== Zea mays Dehydroascorbate reductase (DHAR3) ==

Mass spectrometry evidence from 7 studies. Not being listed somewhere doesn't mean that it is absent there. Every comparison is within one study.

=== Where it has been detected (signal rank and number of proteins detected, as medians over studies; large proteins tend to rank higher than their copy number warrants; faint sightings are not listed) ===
  leaf (Zea mays with Bipolaris maydis)	#67 of 680 (1 study)
  leaf	#550 of 1500 (3 studies, 160 to 970)
  root	#940 of 3700 (2 studies, 840 to 1000)

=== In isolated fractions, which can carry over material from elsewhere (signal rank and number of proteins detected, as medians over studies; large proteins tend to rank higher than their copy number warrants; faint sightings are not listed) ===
  root, soluble fraction	#190 of 1100 (1 study)

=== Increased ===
  PEG osmotic stress vs control in tolerant line, in leaves of popcorn maize seedlings of the osmotic-tolerant inbred line 1824-2: 4.2x (n=3)
  PEG osmotic stress vs control in sensitive line, in leaves of popcorn maize seedlings of the osmotic-sensitive inbred line 1877-3: 2.6x (n=3)

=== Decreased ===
  low nitrogen (10% N) vs high nitrogen (100% N), in leaves of popcorn inbred line P2 (high nitrogen use efficiency) at V6 stage: 2.5x (n=3)
  low nitrogen (10% N) vs high nitrogen (100% N), in leaves of popcorn inbred line L80 (low nitrogen use efficiency) at V6 stage: 2.4x (n=3)